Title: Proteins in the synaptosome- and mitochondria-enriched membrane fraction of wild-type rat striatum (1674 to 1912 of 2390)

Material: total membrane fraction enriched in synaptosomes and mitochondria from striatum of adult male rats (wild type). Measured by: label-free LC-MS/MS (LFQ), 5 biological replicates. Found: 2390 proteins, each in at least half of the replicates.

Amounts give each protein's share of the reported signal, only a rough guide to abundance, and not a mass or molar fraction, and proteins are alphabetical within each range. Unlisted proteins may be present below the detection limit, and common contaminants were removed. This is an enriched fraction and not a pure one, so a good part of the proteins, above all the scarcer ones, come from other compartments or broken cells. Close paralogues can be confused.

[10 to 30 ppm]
gene name,accession,protein
Abca8a,D3ZXD2,"ATP-binding cassette, subfamily A (ABC1), member 8a"
Abhd11,D3ZXK4,sn-1-specific diacylglycerol lipase ABHD11
Abhd16a,Q6MG55,Phosphatidylserine lipase ABHD16A
Acads,P15651,"Short-chain specific acyl-CoA dehydrogenase, mitochondrial"
Acot2,O55171,"Acyl-coenzyme A thioesterase 2, mitochondrial"
Acox1,P07872,Peroxisomal acyl-coenzyme A oxidase 1
Acss1,D3ZZN3,Acetyl-coenzyme A synthetase
Acyp1,D4A6X4,Acylphosphatase
Adam11,D4A6U1,ADAM metallopeptidase domain 11
Adpgk,G3V784,ADP-dependent glucokinase
Agpat4,Q924S1,1-acyl-sn-glycerol-3-phosphate acyltransferase delta
Ak2,P29410,"Adenylate kinase 2, mitochondrial"
Akap12,Q5QD51,A-kinase anchor protein 12
Ankfy1,D4A1J6,Rabankyrin-5
Arhgef9,Q9QX73,Rho guanine nucleotide exchange factor 9
Arl3,P37996,ADP-ribosylation factor-like protein 3
Arl6,B1WC73,ADP-ribosylation factor-like protein 6
Armc1,B0BN83,Armadillo repeat-containing protein 1
Aspa,Q9R1T5,Aspartoacylase
Ass1,P09034,Argininosuccinate synthase
Atad1,Q505J9,Outer mitochondrial transmembrane helix translocase
Atg3,Q6AZ50,Ubiquitin-like-conjugating enzyme ATG3
Atl2,F1LQ09,Atlastin GTPase 2
Bag6,Q6MG49,Large proline-rich protein BAG6
Bcap31,Q6AY58,
Borcs5,B1H257,BLOC-1-related complex subunit 5
Brsk2,D3ZML2,Serine/threonine-protein kinase BRSK2
Btbd8,D4A0X3,BTB/POZ domain-containing protein 8
C19h1orf198,D3ZY47,Similar to human chromosome 1 open reading frame 198
C3,P01026,Complement C3
Cacnb1,P54283,Voltage-dependent L-type calcium channel subunit beta-1
Camkk2,O88831,Calcium/calmodulin-dependent protein kinase kinase 2
Camsap3,D3ZXQ2,"Calmodulin regulated spectrin-associated protein family, member 3"
Caprin1,Q5M9G3,Caprin-1
Cars2,B2GV57,"Probable cysteine--tRNA ligase, mitochondrial"
Cbr4,Q7TS56,3-oxoacyl-[acyl-carrier-protein] reductase
Cdc42ep4,B1WC33,CDC42 effector protein 4
Chl1,M0RC17,Neural cell adhesion molecule L1-like protein
Chmp2a,B2RZB5,
Chordc1,D4A4T9,Cysteine and histidine-rich domain-containing protein 1
Cit,E9PSL7,Citron rho-interacting kinase
Cnn3,P37397,Calponin-3
Cntn4,Q62845,Contactin-4
Coasy,Q5XIA5,Bifunctional coenzyme A synthase
Copa,G3V6T1,Coatomer subunit alpha
Copb2,O35142,Coatomer subunit beta'
Cops8,Q6P4Z9,COP9 signalosome complex subunit 8
Coq5,Q4G064,"2-methoxy-6-polyprenyl-1,4-benzoquinol methylase, mitochondrial"
Crabp1,P62966,Cellular retinoic acid-binding protein 1
Cryl1,Q811X6,Lambda-crystallin homolog
Csnk2a2,B4F7A9,Casein kinase II subunit alpha
Ctss,Q02765,Cathepsin S
D2hgdh,P84850,"D-2-hydroxyglutarate dehydrogenase, mitochondrial"
Dcps,Q8K4F7,m7GpppX diphosphatase
Denr,D3ZU54,Density-regulated protein
Dgki,F1MAB7,Diacylglycerol kinase iota
Dhrs7,D4A0T8,Dehydrogenase/reductase 7
Dip2a,F1LZ43,Disco-interacting protein 2 homolog A
Diras1,D4A304,DIRAS family GTPase 1
Dnajb11,Q6TUG0,DnaJ homolog subfamily B member 11
Dock3,F1M4N6,Dedicator of cyto-kinesis 3
Drd1,P18901,D(1A) dopamine receptor
Eif4a1,Q6P3V8,RNA helicase
Elmo1,D3ZY46,Engulfment and cell motility 1
Emb,O88775,Embigin
Emc2,B0BNG0,ER membrane protein complex subunit 2
Ergic1,F1LU48,Endoplasmic reticulum-Golgi intermediate compartment protein
Esyt1,Q9Z1X1,Extended synaptotagmin-1
Evl,O08719,Ena/VASP-like protein
Exoc2,O54921,Exocyst complex component 2
Exoc3,Q62825,Exocyst complex component 3
Exoc5,P97878,Exocyst complex component 5
Exoc6b,A0A0G2JYR1,Exocyst complex component
Fam171a2,D3ZT47,"Family with sequence similarity 171, member A2"
Farp1,F1LYQ8,"FERM, ARHGEF and pleckstrin domain-containing protein 1"
Farsb,Q68FT7,Phenylalanine--tRNA ligase beta subunit
Fermt2,Q5XI19,Fermitin family homolog 2 (Drosophila)
Fhit,Q9JIX3,Bis(5'-adenosyl)-triphosphatase
Fmn2,A0A0G2JZ27,Formin 2
Fmnl2,A0A0G2K132,Formin-like 2
Fsd1,B1H2A2,Fibronectin type III and SPRY domain-containing protein 1
Fundc1,Q5BJS4,FUN14 domain-containing protein 1
Fus,Q5PQK2,Fus RNA binding protein
Fxr2,B1H2A6,Fxr2 protein
G2,F1LXC7,RIKEN cDNA D430041D05 gene like
Gabbr2,O88871,Gamma-aminobutyric acid type B receptor subunit 2
Gart,G3V918,Trifunctional purine biosynthetic protein adenosine-3
Gas7,O55148,Growth arrest-specific protein 7
Gatd1,D3ZVI9,Glutamine amidotransferase-like class 1 domain-containing protein 1
Gclc,P19468,Glutamate--cysteine ligase catalytic subunit
Gcn1,F1LRI5,Stalled ribosome sensor GCN1
Gfm1,Q07803,"Elongation factor G, mitochondrial"
Gga3,A0A0G2JV04,ADP-ribosylation factor-binding protein GGA3
Gipc1,Q9Z254,PDZ domain-containing protein GIPC1
Glrx,Q9ESH6,Glutaredoxin-1
Gnb4,O35353,Guanine nucleotide-binding protein subunit beta-4
Gng10,Q3KRE3,Guanine nucleotide-binding protein subunit gamma
Gnpda1,M0RCH5,Glucosamine-6-phosphate isomerase
Gpr37,Q9QYC6,Prosaposin receptor GPR37
Gpr88,Q9ESP4,G protein-coupled receptor 88
Gps1,P97834,COP9 signalosome complex subunit 1
Gstk1,P24473,Glutathione S-transferase kappa 1
Gucy1a2,Q9WVI4,Guanylate cyclase soluble subunit alpha-2
Hccs,D3ZL85,Holocytochrome c-type synthase
Hexb,Q6AXR4,Beta-hexosaminidase subunit beta
Huwe1,A0A0G2JVW5,"HECT, UBA and WWE domain containing E3 ubiquitin protein ligase 1"
Inpp1,Q5RJK6,
Inpp5a,D3ZZX1,Inositol polyphosphate-5-phosphatase A
Ipo9,D4A857,Importin 9
Iqsec2,A0A0G2JZX5,IQ motif and Sec7 domain ArfGEF 2
Itfg1,Q8R4E1,T-cell immunomodulatory protein
Itm2b,Q5XIE8,Integral membrane protein 2B
Kcna1,P10499,Potassium voltage-gated channel subfamily A member 1
Kcna4,P15385,Potassium voltage-gated channel subfamily A member 4
Kcnab1,P63144,Voltage-gated potassium channel subunit beta-1
Kcnq2,O88943,Potassium voltage-gated channel subfamily KQT member 2
Kif5b,Q2PQA9,Kinesin-1 heavy chain
Klc1,P37285,Kinesin light chain 1
Llgl1,Q8K4K5,Lethal(2) giant larvae protein homolog 1
Lmo7,A0A0G2K8R3,LIM domain 7
Lrpap1,Q99068,Alpha-2-macroglobulin receptor-associated protein
Lrrc4b,P0CC10,Leucine-rich repeat-containing protein 4B
Lrrc8a,Q4V8I7,Volume-regulated anion channel subunit LRRC8A
M6pr,Q6AY20,Cation-dependent mannose-6-phosphate receptor
Map6d1,D3ZT16,
Map7d1,D4A644,MAP7 domain containing 1
Mast3,D3ZL30,non-specific serine/threonine protein kinase
Mat2a,P18298,S-adenosylmethionine synthase isoform type-2
Matr3,P43244,Matrin-3
Mcts1,Q4G009,Malignant T-cell-amplified sequence 1
Mecr,Q9Z311,"Enoyl-[acyl-carrier-protein] reductase, mitochondrial"
Mfsd6,A0A0G2JW92,Major facilitator superfamily domain-containing protein 6
Mlycd,Q920F5,"Malonyl-CoA decarboxylase, mitochondrial"
Mpi,Q68FX1,Mannose-6-phosphate isomerase
Mtor,P42346,Serine/threonine-protein kinase mTOR
Nckipsd,D3ZWX4,NCK interacting protein with SH3 domain
Ncs1,P62168,Neuronal calcium sensor 1
Ndel1,Q78PB6,Nuclear distribution protein nudE-like 1
Necab1,Q9ESB5,N-terminal EF-hand calcium-binding protein 1
Nipsnap3b,Q5M949,Nipsnap homolog 3A (C. elegans)
Nisch,Q4G017,Nischarin
Nono,Q5FVM4,Non-POU domain-containing octamer-binding protein
Nos1,P29476,Nitric oxide synthase 1
Ociad2,D4A4Q4,OCIA domain containing 2
Oga,Q8VIJ5,Protein O-GlcNAcase
Pars2,Q5M7W7,"Probable proline--tRNA ligase, mitochondrial"
Pcyox1l,B5DEI0,Pcyox1l protein
Pdcd10,Q6NX65,Programmed cell death protein 10
Pdcd6,G3V7W1,Programmed cell death protein 6
Pdp1,O88483,"[Pyruvate dehydrogenase [acetyl-transferring]]-phosphatase 1, mitochondrial"
Pdpr,D3ZXA6,"Pyruvate dehydrogenase phosphatase regulatory subunit, mitochondrial"
Pex14,Q642G4,Peroxisomal membrane protein PEX14
Pex5l,Q925N3,PEX5-related protein
Pfdn5,B5DFN4,Prefoldin subunit 5
Pgp,D3ZDK7,Glycerol-3-phosphate phosphatase
Pitpnm2,F1LXD6,"Phosphatidylinositol transfer protein, membrane-associated 2"
Plxna2,D3ZWP6,Plexin-A2
Ppfia2,F1M8A4,PTPRF interacting protein alpha 2
Ppm1b,P35815,Protein phosphatase 1B
Ppm1e,Q80Z30,Protein phosphatase 1E
Ppp2r5b,Q80W83,Serine/threonine-protein phosphatase 2A 56 kDa regulatory subunit beta isoform
Prune1,Q6AYG3,Exopolyphosphatase PRUNE1
Psmd12,Q5XIC6,26S proteasome non-ATPase regulatory subunit 12
Psmd14,Q4V8E2,
Psmd5,G3V8G2,26S proteasome non-ATPase regulatory subunit 5
Psmd7,D4AEH3,"Proteasome 26S subunit, non-ATPase 7"
Ptpmt1,P0C089,Phosphatidylglycerophosphatase and protein-tyrosine phosphatase 1
Ptpn23,O88902,Tyrosine-protein phosphatase non-receptor type 23
Ptpre,B2GV87,Receptor-type tyrosine-protein phosphatase epsilon
Ptprf,Q64604,Receptor-type tyrosine-protein phosphatase F
Pycr2,Q6AY23,Pyrroline-5-carboxylate reductase 2
Qars1,Q66H61,Glutamine--tRNA ligase
Qki,Q91XU1,KH domain-containing RNA-binding protein QKI
Rab27b,Q99P74,Ras-related protein Rab-27B
Rab3gap2,Q5U1Z0,Rab3 GTPase-activating protein non-catalytic subunit
Rab4a,P05714,Ras-related protein Rab-4A
Rap2c,D3ZK56,Ras-related protein Rap-2
Rasgrf1,P28818,Ras-specific guanine nucleotide-releasing factor 1
Reep2,A0A0G2K1L5,Receptor expression-enhancing protein
Rem2,Q9WTY2,GTP-binding protein REM 2
Rnf14,Q3ZAU6,
Rpl21,P20280,Large ribosomal subunit protein eL21
Rpl32,P62912,Large ribosomal subunit protein eL32
Rps24,P62850,Small ribosomal subunit protein eS24
Ruvbl1,P60123,RuvB-like 1
Ruvbl2,G3V8T5,RuvB-like helicase
S1pr1,P48303,Sphingosine 1-phosphate receptor 1
Sars2,D3ZM09,"Serine--tRNA ligase, mitochondrial"
Scn1b,Q00954,Sodium channel regulatory subunit beta-1
Sco1,G3V985,
Scyl2,D4A1Y0,SCY1-like protein 2
Sec14l2,Q99MS0,SEC14-like protein 2
Serpinb6,Q6P9U0,
Sgtb,Q80W98,Small glutamine-rich tetratricopeptide repeat-containing protein beta
Sh2d5,D3ZWT6,
Sh3glb1,Q6AYE2,Endophilin-B1
Shank2,Q9QX74,SH3 and multiple ankyrin repeat domains protein 2
Shmt2,Q5U3Z7,Serine hydroxymethyltransferase
Sipa1l1,O35412,Signal-induced proliferation-associated 1-like protein 1
Slc12a9,Q66HR0,Solute carrier family 12 member 9
Slc24a4,D3ZCC3,Slc24a4 protein
Slc2a1,P11167,"Solute carrier family 2, facilitated glucose transporter member 1"
Slc39a10,D4A517,Solute carrier family 39 member 10
Slc6a7,P28573,Sodium-dependent proline transporter
Slc9a6,D3ZJ86,Sodium/hydrogen exchanger 6
Slk,G3V7I8,non-specific serine/threonine protein kinase
Snap29,Q9Z2P6,Synaptosomal-associated protein 29
Sntb1,D3ZWC6,Beta-1-syntrophin
Snx4,E9PU13,Sorting nexin 4
Spryd4,Q4FZT8,SPRY domain-containing protein 4
Ssr4,Q07984,Translocon-associated protein subunit delta
Stk24,B0LT89,Serine/threonine-protein kinase 24
Strip2,A0A0G2JT26,Striatin interacting protein 2
Strn3,P58405,Striatin-3
Stx6,Q63635,Syntaxin-6
Sugt1,B0BN85,Protein SGT1 homolog
Sult4a1,P63047,Sulfotransferase 4A1
Surf1,Q9QXU2,Surfeit locus protein 1
Sv2c,Q9Z2I6,Synaptic vesicle glycoprotein 2C
Tcp11l1,F1M9Y7,T-complex 11 like 1
Tesc,D3ZTN1,Calcineurin B homologous protein 3
Timm21,Q5U2X7,Mitochondrial import inner membrane translocase subunit Tim21
Timm22,Q9JKW1,Mitochondrial import inner membrane translocase subunit Tim22
Tmx3,M0R402,Protein disulfide-isomerase TMX3
Tnik,A0A0G2K490,non-specific serine/threonine protein kinase
Trappc3,Q5U1Z2,Trafficking protein particle complex subunit 3
Trim9,Q91ZY8,E3 ubiquitin-protein ligase TRIM9
Ttyh3,D4A383,Protein tweety homolog
Txndc17,B0K010,Thioredoxin domain-containing protein 17
Ube2d2/Ube2d3,P62839,Ubiquitin-conjugating enzyme E2 D2
Ube2k,D3ZXS8,Ubiquitin-conjugating enzyme E2K
Ufm1,Q5BJP3,Ubiquitin-fold modifier 1
Unc13a,Q62768,Protein unc-13 homolog A
Usp46,F1M625,Ubiquitin carboxyl-terminal hydrolase 46
Vcpip1,Q8CF97,Deubiquitinating protein VCPIP1
Wasl,O08816,Actin nucleation-promoting factor WASL
Wdfy3,A0A0G2K9M4,WD repeat and FYVE domain-containing protein 3
Wdr44,Q9R037,WD repeat-containing protein 44
Wdr48,D3Z8C7,WD repeat-containing protein 48